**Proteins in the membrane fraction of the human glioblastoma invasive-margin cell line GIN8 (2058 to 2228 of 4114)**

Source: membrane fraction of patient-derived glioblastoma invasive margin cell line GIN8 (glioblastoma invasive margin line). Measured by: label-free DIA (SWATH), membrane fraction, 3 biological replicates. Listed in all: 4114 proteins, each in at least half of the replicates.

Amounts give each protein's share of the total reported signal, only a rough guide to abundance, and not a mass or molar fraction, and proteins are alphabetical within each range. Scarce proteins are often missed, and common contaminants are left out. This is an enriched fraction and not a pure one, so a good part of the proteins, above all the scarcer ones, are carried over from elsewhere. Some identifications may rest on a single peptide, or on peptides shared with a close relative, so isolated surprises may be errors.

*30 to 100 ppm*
- ABR – Active breakpoint cluster region-related protein [Q12979] — usual location: cell projection and dendritic spine
- ACACA – Acetyl-CoA carboxylase 1 [Q13085] — usual location: cytoplasm and cytosol
- ACO1 – Cytoplasmic aconitate hydratase [P21399] — usual location: cytoplasm and cytosol
- ACOT1 – Acyl-coenzyme A thioesterase 1 [Q86TX2] — usual location: cytoplasm and cytosol
- ACSS3 – Acyl-CoA synthetase short-chain family member 3, mitochondrial [Q9H6R3] — usual location: mitochondrion
- ADAM10 – Disintegrin and metalloproteinase domain-containing protein 10 [O14672] — usual location: cell membrane and Golgi
- ADAR – Double-stranded RNA-specific adenosine deaminase [P55265] — usual location: cytoplasm and nucleus
- ADPRS – ADP-ribosylhydrolase ARH3 [Q9NX46] — usual location: nucleus and cytoplasm
- ADSS2 – Adenylosuccinate synthetase isozyme 2 [P30520] — usual location: cytoplasm and mitochondrion
- AIDA – Axin interactor, dorsalization-associated protein [Q96BJ3]
- AKR7A2 – Aflatoxin B1 aldehyde reductase member 2 [O43488] — usual location: mitochondrion and Golgi
- ALG1 – Chitobiosyldiphosphodolichol beta-mannosyltransferase [Q9BT22] — usual location: endoplasmic reticulum
- AMIGO2 – Amphoterin-induced protein 2 [Q86SJ2] — usual location: cell membrane and nucleus
- ANP32E – Acidic leucine-rich nuclear phosphoprotein 32 family member E [Q9BTT0] — usual location: cytoplasm and nucleus
- ARPC1A – Actin-related protein 2/3 complex subunit 1A [Q92747] — usual location: cytoplasm and cytoskeleton
- ATP6V1G1 – V-type proton ATPase subunit G 1 [O75348] — usual location: apical cell membrane
- BAG6 – Large proline-rich protein BAG6 [P46379] — usual location: cytoplasm and cytosol
- BANF1 – Barrier-to-autointegration factor [O75531] — usual location: nucleus and chromosome
- BCAT1 – Branched-chain-amino-acid aminotransferase, cytosolic [P54687] — usual location: cytoplasm
- BNIP1 – Vesicle transport protein SEC20 [Q12981] — usual location: endoplasmic reticulum and mitochondrion
- CAP2 – Adenylyl cyclase-associated protein 2 [P40123] — usual location: cell membrane
- CAPN5 – Calpain-5 [O15484]
- CCDC134 – Coiled-coil domain-containing protein 134 [Q9H6E4] — usual location: endoplasmic reticulum and secreted
- CCNY – Cyclin-Y [Q8ND76] — usual location: cell membrane and nucleus
- CDKAL1 – Threonylcarbamoyladenosine tRNA methylthiotransferase [Q5VV42] — usual location: endoplasmic reticulum
- CHLSN – Protein cholesin [Q9BRJ6] — usual location: secreted
- CNOT1 – CCR4-NOT transcription complex subunit 1 [A5YKK6] — usual location: cytoplasm and p-body
- COPS4 – COP9 signalosome complex subunit 4 [Q9BT78] — usual location: cytoplasm and nucleus
- CORO1B – Coronin-1B [Q9BR76] — usual location: cytoplasm and cytoskeleton
- COX7A2 – Cytochrome c oxidase subunit 7A2, mitochondrial [P14406] — usual location: mitochondrion
- COX7A2L – Cytochrome c oxidase subunit 7A2-like, mitochondrial [O14548] — usual location: mitochondrion
- CST3 – Cystatin-C [P01034] — usual location: secreted
- CTDSP1 – Carboxy-terminal domain RNA polymerase II polypeptide A small phosphatase 1 [Q9GZU7] — usual location: nucleus
- CTSK – Cathepsin K [P43235] — usual location: lysosome and secreted
- CUL4B – Cullin-4B [Q13620] — usual location: cytoplasm and nucleus
- CYP20A1 – Cytochrome P450 20A1 [Q6UW02] — usual location: membrane
- DBI – Acyl-CoA-binding protein [P07108] — usual location: endoplasmic reticulum and Golgi
- DDB1 – DNA damage-binding protein 1 [Q16531] — usual location: cytoplasm and nucleus
- DHCR7 – 7-dehydrocholesterol reductase [Q9UBM7] — usual location: endoplasmic reticulum
- DHX15 – ATP-dependent RNA helicase DHX15 [O43143] — usual location: nucleus and nucleolus
- DHX36 – ATP-dependent DNA/RNA helicase DHX36 [Q9H2U1] — usual location: nucleus and cytoplasm
- DIABLO – Diablo IAP-binding mitochondrial protein [Q9NR28] — usual location: mitochondrion and cytoplasm
- DIP2C – Disco-interacting protein 2 homolog C [Q9Y2E4]
- DNAJB4 – DnaJ homolog subfamily B member 4 [Q9UDY4] — usual location: cytoplasm and cell membrane
- DNMT1 – DNA (cytosine-5)-methyltransferase 1 [P26358] — usual location: nucleus
- DYNLL1 – Dynein light chain 1, cytoplasmic [P63167] — usual location: cytoplasm and cytoskeleton
- ELOVL1 – Very long chain fatty acid elongase 1 [Q9BW60] — usual location: endoplasmic reticulum
- EMC2 – ER membrane protein complex subunit 2 [Q15006] — usual location: endoplasmic reticulum
- EMC8 – ER membrane protein complex subunit 8 [O43402] — usual location: endoplasmic reticulum
- EPHA4 – Ephrin type-A receptor 4 [P54764] — usual location: cell membrane and cell projection
- EXOC4 – Exocyst complex component 4 [Q96A65] — usual location: midbody and midbody ring
- EXOC7 – Exocyst complex component 7 [Q9UPT5] — usual location: cytoplasm and cytosol
- FAR1 – Fatty acyl-CoA reductase 1 [Q8WVX9] — usual location: peroxisome
- FZD2 – Frizzled-2 [Q14332] — usual location: membrane and cell membrane
- GAS6 – Growth arrest-specific protein 6 [Q14393] — usual location: secreted
- GGCX – Vitamin K-dependent gamma-carboxylase [P38435] — usual location: endoplasmic reticulum
- GNAQ – Guanine nucleotide-binding protein G(q) subunit alpha [P50148] — usual location: cell membrane and Golgi
- GPRC5C – G-protein coupled receptor family C group 5 member C [Q9NQ84] — usual location: cell membrane and cytoplasmic vesicle membrane
- GRAMD1A – Protein Aster-A [Q96CP6] — usual location: endoplasmic reticulum and cell membrane
- HDHD5 – Haloacid dehalogenase-like hydrolase domain-containing 5 [Q9BXW7]
- IPO9 – Importin-9 [Q96P70] — usual location: cytoplasm and nucleus
- ITPA – Inosine triphosphate pyrophosphatase [Q9BY32] — usual location: cytoplasm
- KCTD10 – BTB/POZ domain-containing adapter for CUL3-mediated RhoA degradation protein 3 [Q9H3F6] — usual location: nucleus
- KGD4 – Alpha-ketoglutarate dehydrogenase component 4 [P82909] — usual location: mitochondrion
- KIF14 – Kinesin-like protein KIF14 [Q15058] — usual location: nucleus and cytoplasm
- KIFC1 – Kinesin-like protein KIFC1 [Q9BW19] — usual location: nucleus and cytoplasm
- KPNA3 – Importin subunit alpha-4 [O00505] — usual location: cytoplasm and nucleus
- LCLAT1 – Lysocardiolipin acyltransferase 1 [Q6UWP7] — usual location: endoplasmic reticulum
- LIPA – Lysosomal acid lipase/cholesteryl ester hydrolase [P38571] — usual location: lysosome
- LRRC8E – Volume-regulated anion channel subunit LRRC8E [Q6NSJ5] — usual location: cell membrane and endoplasmic reticulum
- LSM2 – U6 snRNA-associated Sm-like protein LSm2 [Q9Y333] — usual location: nucleus
- LUC7L2 – Putative RNA-binding protein Luc7-like 2 [Q9Y383] — usual location: nucleus and nucleoplasm
- MAN1B1 – Endoplasmic reticulum mannosyl-oligosaccharide 1,2-alpha-mannosidase [Q9UKM7] — usual location: endoplasmic reticulum
- MESD – LRP chaperone MESD [Q14696] — usual location: endoplasmic reticulum
- MGAT2 – Alpha-1,6-mannosyl-glycoprotein 2-beta-N-acetylglucosaminyltransferase [Q10469] — usual location: Golgi
- MICU2 – Calcium uptake protein 2, mitochondrial [Q8IYU8] — usual location: mitochondrion
- MPDZ – Multiple PDZ domain protein [O75970] — usual location: cell membrane and apical cell membrane
- MRPL10 – Large ribosomal subunit protein uL10m [Q7Z7H8] — usual location: mitochondrion
- MRPL48 – Large ribosomal subunit protein mL48 [Q96GC5] — usual location: mitochondrion
- MRPL58 – Large ribosomal subunit protein mL62 [Q14197] — usual location: mitochondrion
- MRPS31 – Small ribosomal subunit protein mS31 [Q92665] — usual location: mitochondrion
- MRPS35 – Small ribosomal subunit protein mS35 [P82673] — usual location: mitochondrion
- MRPS6 – Small ribosomal subunit protein bS6m [P82932] — usual location: mitochondrion
- MRPS9 – Small ribosomal subunit protein uS9m [P82933] — usual location: mitochondrion
- MRRF – Ribosome-recycling factor, mitochondrial [Q96E11] — usual location: mitochondrion
- MTHFD2 – Bifunctional methylenetetrahydrofolate dehydrogenase/cyclohydrolase, mitochondrial [P13995] — usual location: mitochondrion
- MYBBP1A – Myb-binding protein 1A [Q9BQG0] — usual location: cytoplasm and nucleus
- MYLK – Myosin light chain kinase, smooth muscle [Q15746] — usual location: cytoplasm and cell projection
- NBAS – NBAS subunit of NRZ tethering complex [A2RRP1] — usual location: cytoplasm and endoplasmic reticulum
- NCAPD2 – Condensin complex subunit 1 [Q15021] — usual location: nucleus and cytoplasm
- NEO1 – Neogenin [Q92859] — usual location: cell membrane
- NFS1 – Cysteine desulfurase [Q9Y697] — usual location: mitochondrion and cytoplasm
- NLN – Neurolysin, mitochondrial [Q9BYT8] — usual location: mitochondrion and cytoplasm
- NSUN2 – RNA cytosine C(5)-methyltransferase NSUN2 [Q08J23] — usual location: nucleus and nucleolus
- NUDT21 – Cleavage and polyadenylation specificity factor subunit 5 [O43809] — usual location: nucleus and cytoplasm
- NUDT5 – ADP-sugar pyrophosphatase [Q9UKK9] — usual location: nucleus
- NUF2 – Kinetochore protein Nuf2 [Q9BZD4] — usual location: nucleus and chromosome
- NXN – Nucleoredoxin [Q6DKJ4] — usual location: cytoplasm and cytosol
- OS9 – Protein OS-9 [Q13438] — usual location: endoplasmic reticulum
- PAFAH1B3 – Platelet-activating factor acetylhydrolase IB subunit alpha1 [Q15102] — usual location: cytoplasm
- PBXIP1 – Pre-B-cell leukemia transcription factor-interacting protein 1 [Q96AQ6] — usual location: cytoplasm and cytoskeleton
- PDE12 – 2',5'-phosphodiesterase 12 [Q6L8Q7] — usual location: mitochondrion
- PDS5A – Sister chromatid cohesion protein PDS5 homolog A [Q29RF7] — usual location: nucleus
- PFKM – ATP-dependent 6-phosphofructokinase, muscle type [P08237] — usual location: cytoplasm
- POFUT2 – GDP-fucose protein O-fucosyltransferase 2 [Q9Y2G5] — usual location: endoplasmic reticulum and Golgi
- POGLUT3 – Protein O-glucosyltransferase 3 [Q7Z4H8] — usual location: endoplasmic reticulum
- POMK – Protein O-mannose kinase [Q9H5K3] — usual location: endoplasmic reticulum
- PPID – Peptidyl-prolyl cis-trans isomerase D [Q08752] — usual location: cytoplasm and nucleus
- PREB – Guanine nucleotide-exchange factor SEC12 [Q9HCU5] — usual location: endoplasmic reticulum and nucleus
- PRPF19 – Pre-mRNA-processing factor 19 [Q9UMS4] — usual location: nucleus and nucleoplasm
- PRPF6 – Pre-mRNA-processing factor 6 [O94906] — usual location: nucleus and nucleoplasm
- PRPSAP2 – Phosphoribosyl pyrophosphate synthase-associated protein 2 [O60256]
- PSAP – Prosaposin [P07602] — usual location: lysosome and secreted
- PSMC6 – 26S proteasome regulatory subunit 10B [P62333] — usual location: cytoplasm and nucleus
- PSMD5 – 26S proteasome non-ATPase regulatory subunit 5 [Q16401]
- PSMD7 – 26S proteasome non-ATPase regulatory subunit 7 [P51665]
- PTCD3 – Small ribosomal subunit protein mS39 [Q96EY7] — usual location: mitochondrion
- PTPRS – Receptor-type tyrosine-protein phosphatase S [Q13332] — usual location: cell membrane and cell projection
- PXK – PX domain-containing protein kinase-like protein [Q7Z7A4] — usual location: cytoplasm and cell membrane
- PYCR1 – Pyrroline-5-carboxylate reductase 1, mitochondrial [P32322] — usual location: mitochondrion
- RACGAP1 – Rac GTPase-activating protein 1 [Q9H0H5] — usual location: nucleus and cytoplasm
- RBM8A – RNA-binding protein 8A [Q9Y5S9] — usual location: nucleus and cytoplasm
- RBX1 – E3 ubiquitin-protein ligase RBX1 [P62877] — usual location: cytoplasm and nucleus
- RPP30 – Ribonuclease P protein subunit p30 [P78346] — usual location: nucleus and nucleolus
- RPS6KA3 – Ribosomal protein S6 kinase alpha-3 [P51812] — usual location: nucleus and cytoplasm
- RRAGA – Ras-related GTP-binding protein A [Q7L523] — usual location: cytoplasm and nucleus
- RSL1D1 – Ribosomal L1 domain-containing protein 1 [O76021] — usual location: nucleus and nucleolus
- SCAMP4 – Secretory carrier-associated membrane protein 4 [Q969E2] — usual location: membrane
- SERINC1 – Serine incorporator 1 [Q9NRX5] — usual location: endoplasmic reticulum
- SERPING1 – Plasma protease C1 inhibitor [P05155] — usual location: secreted
- SF3B2 – Splicing factor 3B subunit 2 [Q13435] — usual location: nucleus
- SH3BGRL – Adapter SH3BGRL [O75368] — usual location: cytoplasm and cytosol
- SH3GL1 – Endophilin-A2 [Q99961] — usual location: cytoplasm and early endosome membrane
- SKIC2 – Superkiller complex protein 2 [Q15477] — usual location: nucleus and cytoplasm
- SKP1 – S-phase kinase-associated protein 1 [P63208]
- SLC12A2 – Solute carrier family 12 member 2 [P55011] — usual location: basolateral cell membrane
- SLC12A7 – Solute carrier family 12 member 7 [Q9Y666] — usual location: cell membrane
- SLC20A1 – Sodium-dependent phosphate transporter 1 [Q8WUM9] — usual location: cell membrane
- SMURF1 – E3 ubiquitin-protein ligase SMURF1 [Q9HCE7] — usual location: cytoplasm and cell membrane
- SNRPD2 – Small nuclear ribonucleoprotein Sm D2 [P62316] — usual location: cytoplasm and cytosol
- SPAG9 – C-Jun-amino-terminal kinase-interacting protein 4 [O60271] — usual location: cytoplasm and perinuclear region
- SPC25 – Kinetochore protein Spc25 [Q9HBM1] — usual location: nucleus and chromosome
- SPPL2A – Signal peptide peptidase-like 2A [Q8TCT8] — usual location: late endosome membrane and lysosome
- STAM – Signal transducing adapter molecule 1 [Q92783] — usual location: cytoplasm and early endosome membrane
- STARD3 – StAR-related lipid transfer protein 3 [Q14849] — usual location: late endosome membrane
- TCIRG1 – V-type proton ATPase 116 kDa subunit a 3 [Q13488] — usual location: membrane
- TMEM126A – Transmembrane protein 126A [Q9H061] — usual location: mitochondrion
- TMEM165 – Putative divalent cation/proton antiporter TMEM165 [Q9HC07] — usual location: Golgi
- TMEM168 – Transmembrane protein 168 [Q9H0V1] — usual location: nucleus
- TMEM181 – Transmembrane protein 181 [Q9P2C4] — usual location: membrane
- TMEM230 – Transmembrane protein 230 [Q96A57] — usual location: membrane and Golgi
- TMEM65 – Transmembrane protein 65 [Q6PI78] — usual location: cell membrane and mitochondrion
- TMX4 – Thioredoxin-related transmembrane protein 4 [Q9H1E5] — usual location: nucleus and endoplasmic reticulum
- TRIM16 – Tripartite motif-containing protein 16 [O95361] — usual location: cytoplasm
- TRIM47 – E3 ubiquitin-protein ligase TRIM47 [Q96LD4] — usual location: cytoplasm and nucleus
- TRIP10 – Cdc42-interacting protein 4 [Q15642] — usual location: cytoplasm and cytoskeleton
- TSPAN14 – Tetraspanin-14 [Q8NG11] — usual location: cell membrane
- TSPAN6 – Tetraspanin-6 [O43657] — usual location: membrane
- TXLNG – Gamma-taxilin [Q9NUQ3] — usual location: nucleus and cytoplasm
- TXNDC15 – Thioredoxin domain-containing protein 15 [Q96J42] — usual location: cell projection and cilium membrane
- UAP1 – UDP-N-acetylhexosamine pyrophosphorylase [Q16222] — usual location: cytoplasm and cytosol
- UBXN4 – UBX domain-containing protein 4 [Q92575] — usual location: endoplasmic reticulum and nucleus
- UNC45A – Protein unc-45 homolog A [Q9H3U1] — usual location: cytoplasm and perinuclear region
- UQCC2 – Ubiquinol-cytochrome c reductase complex assembly factor 2 [Q9BRT2] — usual location: mitochondrion
- UQCR11 – Cytochrome b-c1 complex subunit 10 [O14957] — usual location: mitochondrion
- USE1 – Vesicle transport protein USE1 [Q9NZ43] — usual location: endoplasmic reticulum
- VMA12 – Vacuolar ATPase assembly protein VMA12 [Q8N511] — usual location: cytoplasmic vesicle and copi-coated vesicle membrane
- VPS28 – Vacuolar protein sorting-associated protein 28 homolog [Q9UK41] — usual location: cell membrane and late endosome membrane
- WBP2 – WW domain-binding protein 2 [Q969T9] — usual location: cytoplasm and nucleus
- YTHDF3 – YTH domain-containing family protein 3 [Q7Z739] — usual location: cytoplasm and cytosol
- ZNF598 – E3 ubiquitin-protein ligase ZNF598 [Q86UK7] — usual location: cytoplasm and cytosol